**XP_414333.2 – transketolase in Gallus gallus**

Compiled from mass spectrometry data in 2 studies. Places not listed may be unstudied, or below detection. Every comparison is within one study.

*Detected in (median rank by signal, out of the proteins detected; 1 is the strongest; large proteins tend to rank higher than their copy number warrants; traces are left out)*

- DF-1 cells (Gallus gallus with Infectious bursal disease virus)	#44 of 2900 (1 study)
- DF-1 cells	#44 of 2800 (1 study)
- upper beak epithelium	#100 of 1500 (1 study)
- egg tooth	#190 of 1400 (1 study)